**Proteins released into culture medium by human normal palmar fascia explants**

Pieces of normal palmar fascia, taken from people having carpal tunnel surgery, were kept as explants in culture medium containing heavy-isotope lysine for about a day. The medium was then collected and its proteins identified by mass spectrometry. The medium holds both newly secreted proteins and matrix proteins that leached out of the tissue.

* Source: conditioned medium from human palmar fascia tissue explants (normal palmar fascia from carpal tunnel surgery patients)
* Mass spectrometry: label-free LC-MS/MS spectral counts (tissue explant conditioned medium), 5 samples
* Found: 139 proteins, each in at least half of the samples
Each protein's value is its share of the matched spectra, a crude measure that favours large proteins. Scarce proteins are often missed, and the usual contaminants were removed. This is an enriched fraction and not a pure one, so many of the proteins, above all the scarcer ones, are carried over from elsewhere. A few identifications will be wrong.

gene_name	name	amount (ppm)
TNXB	Tenascin-X	90000
COL6A3	Collagen alpha-3(VI) chain	86000
COL1A1	Collagen alpha-1(I) chain	61000
COL12A1	Collagen alpha-1(XII) chain	49000
FN1	Fibronectin	37000
COMP	Cartilage oligomeric matrix protein	32000
COL6A1	Collagen alpha-1(VI) chain	31000
ANXA2	Annexin A2	28000
VIM	Vimentin	28000
PRELP	Prolargin	25000
COL1A2	Collagen alpha-2(I) chain	24000
LMNA	Prelamin-A/C	22000
COL6A2	Collagen alpha-2(VI) chain	21000
DCN	Decorin	19000
FBN1	Fibrillin-1	18000
TNC	Tenascin	18000
TGFBI	Transforming growth factor-beta-induced protein ig-h3	15000
CILP	Cartilage intermediate layer protein 1	15000
AHNAK	Neuroblast differentiation-associated protein AHNAK	14000
THBS4	Thrombospondin-4	14000
BGN	Biglycan	12000
ANXA1	Annexin A1	10000
ANXA5	Annexin A5	10000
LUM	Lumican	8900
VCAN	Versican core protein	8500
FMOD	Fibromodulin	8500
CILP2	Cartilage intermediate layer protein 2	8100
TPM2	Tropomyosin beta chain	8000
ANXA4	Annexin A4	7300
ACTB	Actin, cytoplasmic 1	7200
MYOC	Myocilin	7200
VTN	Vitronectin	5700
ITIH1	Inter-alpha-trypsin inhibitor heavy chain H1	5600
OGN	Mimecan	5400
CLU	Clusterin	4900
AMBP	Protein AMBP	4700
THBS1	Thrombospondin-1	4500
FBLN2	Fibulin-2	4400
HBA1	Hemoglobin subunit alpha	4100
HBB	Hemoglobin subunit beta	4000
GSN	Gelsolin	3900
SOD3	Extracellular superoxide dismutase [Cu-Zn]	3800
FBLN1	Fibulin-1	3800
PPIA	Peptidyl-prolyl cis-trans isomerase A	3800
COL3A1	Collagen alpha-1(III) chain	3800
ANXA6	Annexin A6	3700
ABI3BP	Target of Nesh-SH3	3500
LGALS1	Galectin-1	3500
HSPG2	Basement membrane-specific heparan sulfate proteoglycan core protein	3000
PPIB	Peptidyl-prolyl cis-trans isomerase B	2900
P4HB	Protein disulfide-isomerase	2900
CALM1	Calmodulin-1	2900
SOD2	Superoxide dismutase [Mn], mitochondrial	2900
S100A6	Protein S100-A6	2800
TPM3	Tropomyosin alpha-3 chain	2700
H4C1	Histone H4	2700
COL4A1	Collagen alpha-1(IV) chain	2700
APCS	Serum amyloid P-component	2700
MYL2	Myosin regulatory light chain 2, ventricular/cardiac muscle isoform	2600
COL2A1	Collagen alpha-1(II) chain	2500
H2BC18	Histone H2B type 2-F	2500
MSN	Moesin	2500
PFN1	Profilin-1	2400
TAGLN	Transgelin	2400
MYL1	Myosin light chain 1/3, skeletal muscle isoform	2400
CDH13	Cadherin-13	2400
COL15A1	Collagen alpha-1(XV) chain	2300
COL4A2	Collagen alpha-2(IV) chain	2300
PSAP	Prosaposin	2300
LAMB2	Laminin subunit beta-2	2300
MDH2	Malate dehydrogenase, mitochondrial	2200
H2AC11	Histone H2A type 1	2200
PRDX1	Peroxiredoxin-1	2100
FLNA	Filamin-A	2100
MATN2	Matrilin-2	2000
SOD1	Superoxide dismutase [Cu-Zn]	1900
GPX3	Glutathione peroxidase 3	1800
TPSAB1	Tryptase alpha/beta-1	1800
SPTAN1	Spectrin alpha chain, non-erythrocytic 1	1800
EMILIN1	EMILIN-1	1700
CD44	CD44 antigen	1700
FABP4	Fatty acid-binding protein, adipocyte	1700
PRDX2	Peroxiredoxin-2	1600
FABP5	Fatty acid-binding protein 5	1500
CYCS	Cytochrome c	1500
IGHG1	Immunoglobulin heavy constant gamma 1	1400
PRDX3	Thioredoxin-dependent peroxide reductase, mitochondrial	1400
LDHA	L-lactate dehydrogenase A chain	1400
ATP5F1A	ATP synthase F(1) complex subunit alpha, mitochondrial	1400
MYL6B	Myosin light chain 6B	1300
HSPA5	Endoplasmic reticulum chaperone BiP	1300
MYL3	Myosin light chain 3	1300
DPT	Dermatopontin	1300
VCL	Vinculin	1200
ACTN1	Alpha-actinin-1	1200
HSPE1	10 kDa heat shock protein, mitochondrial	1200
LAMC1	Laminin subunit gamma-1	1200
ACAN	Aggrecan core protein	1200
HNRNPA2B1	Heterogeneous nuclear ribonucleoproteins A2/B1	1100
FHL1	Four and a half LIM domains protein 1	1000
GAPDH	Glyceraldehyde-3-phosphate dehydrogenase	990
YWHAZ	14-3-3 protein zeta/delta	970
CAVIN1	Caveolae-associated protein 1	950
HSPA1A	Heat shock 70 kDa protein 1A	920
H1-4	Histone H1.4	920
IGKC	Immunoglobulin kappa constant	890
PDIA3	Protein disulfide-isomerase A3	840
CAV1	Caveolin-1	840
S100A11	Protein S100-A11	810
PTMS	Parathymosin	800
AK2	Adenylate kinase 2, mitochondrial	760
ADIRF	Adipogenesis regulatory factor	760
IGHA1	Immunoglobulin heavy constant alpha 1	750
LGALS3	Galectin-3	740
LTBP2	Latent-transforming growth factor beta-binding protein 2	720
TF	Serotransferrin	670
MAMDC2	MAM domain-containing protein 2	640
CLEC3B	Tetranectin	630
KCTD12	BTB/POZ domain-containing protein KCTD12	630
HEBP2	Heme-binding protein 2	630
TKT	Transketolase	630
PRG4	Proteoglycan 4	620
HTRA1	Serine protease HTRA1	610
MFGE8	Lactadherin	610
OLFML1	Olfactomedin-like protein 1	570
TXNDC5	Thioredoxin domain-containing protein 5	570
NID1	Nidogen-1	570
C3	Complement C3	530
SH3BGRL	Adapter SH3BGRL	500
PLIN4	Perilipin-4	500
ANXA7	Annexin A7	490
S100A10	Protein S100-A10	450
TXN	Thioredoxin	450
TPI1	Triosephosphate isomerase	440
PDLIM3	PDZ and LIM domain protein 3	440
HSPB1	Heat shock protein beta-1	440
MMP3	Stromelysin-1	370
COL18A1	Collagen alpha-1(XVIII) chain	370
CALD1	Caldesmon	370

Extracellular matrix components lead the list: tenascin-X, collagens VI, I and XII, fibronectin and COMP, with the tendon-type matrix proteins CILP, CILP2 and thrombospondin-4 also prominent. Plasma proteins such as albumin, haemoglobin, vitronectin and AMBP are present, probably carried over from blood in the tissue.